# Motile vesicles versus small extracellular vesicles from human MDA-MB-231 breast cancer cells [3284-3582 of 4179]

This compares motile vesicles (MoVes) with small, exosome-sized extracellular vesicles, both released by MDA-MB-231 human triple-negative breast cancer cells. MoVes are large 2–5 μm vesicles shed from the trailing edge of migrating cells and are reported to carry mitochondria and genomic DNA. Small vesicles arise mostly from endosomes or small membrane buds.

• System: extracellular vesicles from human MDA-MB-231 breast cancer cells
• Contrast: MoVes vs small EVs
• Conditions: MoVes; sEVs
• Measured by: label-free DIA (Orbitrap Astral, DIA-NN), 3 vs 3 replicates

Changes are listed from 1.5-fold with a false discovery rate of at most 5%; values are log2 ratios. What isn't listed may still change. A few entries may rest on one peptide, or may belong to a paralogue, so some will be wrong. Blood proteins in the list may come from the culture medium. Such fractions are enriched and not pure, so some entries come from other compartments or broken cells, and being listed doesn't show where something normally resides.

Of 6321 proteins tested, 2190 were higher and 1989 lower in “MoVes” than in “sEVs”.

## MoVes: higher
SH3BGRL: +1.2, 3/3 agree; MSRA: +1.2, 3/3 agree; MFSD5: +1.2, 3/3 agree; MAGI1: +1.2, 3/3 agree; SLC17A9: +1.2, 3/3 agree; TMEM175: +1.2, 3/3 agree; ESAM: +1.2, 3/3 agree; NSUN5: +1.2, 3/3 agree; CLCN5: +1.2, 3/3 agree; TRAPPC3: +1.2, 3/3 agree; TP53BP2: +1.2, 3/3 agree; GBP1: +1.2, 3/3 agree; HVCN1: +1.2, 3/3 agree; LRRC8E: +1.2, 3/3 agree; GHDC: +1.2, 3/3 agree; DSTN: +1.1, 3/3 agree; LZIC: +1.1, 3/3 agree.
KARS1: +1.1, 3/3 agree; CNBP: +1.1, 3/3 agree; SLC16A3: +1.1, 3/3 agree; GLO1: +1.1, 3/3 agree; NAXD: +1.1, 3/3 agree; HLA-C: +1.1, 3/3 agree; CLIC4: +1.1, 3/3 agree; DDX59: +1.1, 2/2 agree; PPP3R1: +1.1, 3/3 agree; FKRP: +1.1, 3/3 agree; TGOLN2: +1.1, 3/3 agree; KIF2A: +1.1, 3/3 agree; CMPK1: +1.1, 3/3 agree; STIP1: +1.1, 3/3 agree; CALM1: +1.1, 3/3 agree; KANK2: +1.1, 3/3 agree; TMEM94: +1.1, 3/3 agree.
ATP2B1: +1.1, 3/3 agree; MAN2B1: +1.1, 3/3 agree; ST3GAL2: +1.1, 3/3 agree; CLSTN1: +1.1, 3/3 agree; SMPD4: +1.1, 3/3 agree; RFC1: +1.1, 3/3 agree; B9D1: +1.1, 3/3 agree; OAS2: +1.1, 3/3 agree; LZTR1: +1.1, 3/3 agree; CAST: +1.1, 3/3 agree; AZGP1: +1.1, 3/3 agree; BICD2: +1.1, 3/3 agree; SLC35B2: +1.1, 3/3 agree; GLRX3: +1.1, 3/3 agree; NUDT5: +1.1, 3/3 agree; SFN: +1.1, 3/3 agree; RIPK4: +1.1, 3/3 agree.
ABCC4: +1.1, 3/3 agree; UBE2I: +1.1, 3/3 agree; KPNA3: +1.1, 3/3 agree; CPE: +1.1, 3/3 agree; PLAAT3: +1.1, 3/3 agree; MIEN1: +1.1, 3/3 agree; CDH11: +1.1, 3/3 agree; MTX1: +1.1, 3/3 agree; TACC2: +1.1, 3/3 agree; TMEM63B: +1.1, 3/3 agree; CXorf38: +1.1, 3/3 agree; BST2: +1.1, 3/3 agree; BNIP2: +1.1, 3/3 agree; PRKCA: +1.1, 3/3 agree; ANTXR2: +1.1, 3/3 agree; PAICS: +1.1, 3/3 agree; FNDC3A: +1.1, 3/3 agree.
MILR1: +1.1, 2/2 agree; CAV1: +1.1, 3/3 agree; SSNA1: +1.1, 3/3 agree; LPXN: +1.1, 3/3 agree; PAFAH1B3: +1.1, 3/3 agree; PSMF1: +1.1, 3/3 agree; PFDN4: +1.1, 3/3 agree; SERPINB6: +1.1, 3/3 agree; PCK2: +1.1, 3/3 agree; CENPE: +1.1, 3/3 agree; SCAMP4: +1.1, 3/3 agree; SLC7A6: +1.1, 3/3 agree; ABHD14A: +1.1, 3/3 agree; CDAN1: +1.1, 3/3 agree; TMEM87A: +1.1, 3/3 agree; NECTIN2: +1.1, 3/3 agree; SCRN1: +1.1, 3/3 agree.
PIP4K2C: +1.1, 3/3 agree; MBLAC2: +1.1, 3/3 agree; NEGR1: +1.1, 3/3 agree; YTHDF2: +1.1, 3/3 agree; AKAP13: +1.1, 3/3 agree; GPHN: +1.1, 3/3 agree; SORCS2: +1.1, 3/3 agree; GPR108: +1.1, 3/3 agree; STS: +1.0, 3/3 agree; TRIT1: +1.0, 3/3 agree; PUDP: +1.0, 3/3 agree; NAGPA: +1.0, 3/3 agree; CHST10: +1.0, 3/3 agree; NDST2: +1.0, 3/3 agree; SMPDL3B: +1.0, 3/3 agree; PTPA: +1.0, 3/3 agree; KIF20B: +1.0, 3/3 agree.
CACUL1: +1.0, 3/3 agree; ATP11C: +1.0, 3/3 agree; TTC1: +1.0, 3/3 agree; SLC7A11: +1.0, 3/3 agree; GNG10: +1.0, 3/3 agree; GDI1: +1.0, 3/3 agree; PNPLA6: +1.0, 3/3 agree; LCP1: +1.0, 3/3 agree; COMMD4: +1.0, 2/2 agree; CHST14: +1.0, 3/3 agree; TGFB1: +1.0, 3/3 agree; HLA-DPA1: +1.0, 3/3 agree; PITHD1: +1.0, 3/3 agree; HLA-B: +1.0, 3/3 agree; ATP11B: +1.0, 3/3 agree; PSMB1: +1.0, 3/3 agree; PGLS: +1.0, 3/3 agree.
ARHGAP5: +1.0, 3/3 agree; PDE10A: +1.0, 3/3 agree; RPS21: +1.0, 3/3 agree; LYPLAL1: +1.0, 3/3 agree; PRDX6: +1.0, 3/3 agree; ATP6V0A1: +1.0, 3/3 agree; PPFIA1: +1.0, 3/3 agree; ATOX1: +1.0, 3/3 agree; PEBP1: +1.0, 3/3 agree; CHP1: +1.0, 3/3 agree; EIF5A: +1.0, 3/3 agree; LDHB: +1.0, 3/3 agree; FAH: +1.0, 3/3 agree; CKAP5: +1.0, 3/3 agree; SLC9A6: +1.0, 3/3 agree; SHTN1: +1.0, 3/3 agree; TPMT: +1.0, 3/3 agree.
SFT2D3: +1.0, 3/3 agree; SLC6A8: +1.0, 3/3 agree; CPQ: +1.0, 2/2 agree; MYL6B: +1.0, 3/3 agree; GDE1: +1.0, 3/3 agree; SQSTM1: +1.0, 3/3 agree; LRRC1: +1.0, 3/3 agree; CIAPIN1: +1.0, 3/3 agree; PSMB6: +1.0, 3/3 agree; RABIF: +1.0, 3/3 agree; ACSL5: +1.0, 3/3 agree; DSE: +1.0, 3/3 agree; PGM2: +1.0, 3/3 agree.

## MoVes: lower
ZNHIT2: -0.9, 3/3 agree; RSL1D1: -0.9, 3/3 agree; ATP7A: -0.9, 3/3 agree; MYO5C: -0.9, 3/3 agree; CPSF3: -0.9, 3/3 agree; LSM12: -0.9, 3/3 agree; NHP2: -0.9, 3/3 agree; APAF1: -0.9, 3/3 agree; RPL10: -0.9, 3/3 agree; CDC16: -0.9, 3/3 agree; GOLPH3: -0.9, 3/3 agree; FAM83G: -0.9, 3/3 agree; INHBA: -0.9, 3/3 agree.
RPS23: -0.9, 3/3 agree; TFPI: -0.9, 3/3 agree; WDR7: -0.9, 3/3 agree; ASPHD1: -0.9, 2/2 agree; NUP107: -0.9, 3/3 agree; KRT8: -0.9, 3/3 agree; BYSL: -0.9, 3/3 agree; VPS45: -0.9, 3/3 agree; SH3PXD2B: -0.9, 3/3 agree; PPP2CB: -0.9, 3/3 agree; DHX37: -0.9, 3/3 agree; STXBP3: -0.9, 3/3 agree; ACHE: -0.9, 2/2 agree.
AMDHD2: -0.9, 3/3 agree; MAP2K1: -0.9, 3/3 agree; TRAF3: -0.9, 2/2 agree; EPG5: -0.9, 3/3 agree; DCBLD2: -0.9, 3/3 agree; SEC24A: -0.9, 3/3 agree; RAE1: -0.9, 3/3 agree; TTC38: -0.9, 3/3 agree; ZSWIM8: -0.9, 3/3 agree; DNAJB2: -0.9, 3/3 agree; ATP6V1G1: -0.9, 3/3 agree; RABL6: -0.9, 3/3 agree; ABRAXAS2: -0.9, 3/3 agree.
TMEM171: -0.9, 2/2 agree; RPS26: -0.9, 2/2 agree; SKIC8: -0.9, 3/3 agree; NMD3: -0.9, 3/3 agree; RAB21: -0.9, 3/3 agree; NIPBL: -0.9, 3/3 agree; MAP4: -0.9, 3/3 agree; TRAPPC9: -0.9, 3/3 agree; SLC1A3: -0.9, 2/2 agree; MAEA: -0.8, 3/3 agree; GTPBP2: -0.8, 3/3 agree; UBA7: -0.8, 3/3 agree; TRMT1: -0.8, 3/3 agree.
TNFRSF10A: -0.8, 3/3 agree; DNASE1L1: -0.8, 3/3 agree; RPL29: -0.8, 3/3 agree; PLCG2: -0.8, 3/3 agree; TYMP: -0.8, 3/3 agree; DHX57: -0.8, 3/3 agree; TOP3B: -0.8, 3/3 agree; AP5Z1: -0.8, 3/3 agree; AP5B1: -0.8, 3/3 agree; MTMR9: -0.8, 3/3 agree; PPP2CA: -0.8, 3/3 agree; PLXNA1: -0.8, 3/3 agree; ANXA3: -0.8, 3/3 agree.
KIFBP: -0.8, 3/3 agree; RRAS: -0.8, 3/3 agree; RRP1: -0.8, 3/3 agree; UBE3A: -0.8, 3/3 agree; HIF1AN: -0.8, 3/3 agree; PSMD2: -0.8, 3/3 agree; EXOC7: -0.8, 3/3 agree; OSGEP: -0.8, 3/3 agree; TNIP1: -0.8, 3/3 agree; SERPINE1: -0.8, 3/3 agree; PAXX: -0.8, 2/2 agree; SMG5: -0.8, 3/3 agree; DNM2: -0.8, 3/3 agree.
COPG2: -0.8, 3/3 agree; KRIT1: -0.8, 3/3 agree; TRIP11: -0.8, 2/2 agree; ITGA1: -0.8, 3/3 agree; STARD3: -0.8, 3/3 agree; SMG9: -0.8, 3/3 agree; DLGAP5: -0.8, 3/3 agree; SPRYD3: -0.8, 2/2 agree; PIK3R2: -0.8, 3/3 agree; DHX38: -0.8, 3/3 agree; GEMIN5: -0.8, 3/3 agree; ANKS1A: -0.8, 3/3 agree; VTA1: -0.8, 3/3 agree.
WDR19: -0.8, 2/2 agree; EIF2AK2: -0.8, 3/3 agree; TRAPPC10: -0.8, 3/3 agree; LHFPL6: -0.8, 3/3 agree; UBA6: -0.8, 3/3 agree; RPS2: -0.8, 3/3 agree; TMSB10: -0.8, 3/3 agree; CEP170: -0.8, 3/3 agree; MTCL1: -0.8, 3/3 agree; CHGA: -0.8, 2/2 agree; DNM1L: -0.8, 3/3 agree; PRIM2: -0.8, 3/3 agree; ORAI1: -0.8, 3/3 agree.
RAP2C: -0.8, 3/3 agree; SNX2: -0.8, 3/3 agree; CCT3: -0.8, 3/3 agree; PUM1: -0.8, 3/3 agree; ITM2B: -0.8, 3/3 agree; PTGES3: -0.8, 3/3 agree; TUBA4A: -0.8, 3/3 agree; NHS: -0.8, 3/3 agree; KRT7: -0.8, 3/3 agree; PCYT1A: -0.8, 3/3 agree; PHYKPL: -0.8, 3/3 agree; GOLGA4: -0.8, 3/3 agree; MLH1: -0.8, 3/3 agree.
FKBP15: -0.8, 2/2 agree; KLC4: -0.8, 3/3 agree; DNAJB1: -0.8, 3/3 agree; SAMD9: -0.8, 3/3 agree; EIF3B: -0.8, 3/3 agree; PRKAR2A: -0.8, 3/3 agree; NAA15: -0.8, 3/3 agree; ZNF511: -0.8, 3/3 agree; TBCD: -0.8, 3/3 agree; EXOC8: -0.8, 3/3 agree; TBC1D5: -0.8, 3/3 agree; TNKS1BP1: -0.8, 3/3 agree; TM7SF3: -0.8, 3/3 agree.
PYGL: -0.8, 3/3 agree; G3BP2: -0.8, 3/3 agree; TRADD: -0.8, 3/3 agree; TOM1L2: -0.8, 3/3 agree; GPSM2: -0.8, 3/3 agree; RPL10A: -0.8, 3/3 agree; PDE8A: -0.8, 3/3 agree; NEU3: -0.8, 3/3 agree; CNOT6L: -0.8, 3/3 agree; S1PR1: -0.8, 3/3 agree; SCAF4: -0.8, 3/3 agree; SNRPC: -0.8, 3/3 agree; ROBO4: -0.8, 3/3 agree.
RUFY2: -0.8, 3/3 agree; TRIM56: -0.8, 3/3 agree; WDR3: -0.8, 3/3 agree; GMPR: -0.8, 3/3 agree; MARCKSL1: -0.8, 3/3 agree; EPHB3: -0.8, 3/3 agree; STX3: -0.8, 3/3 agree.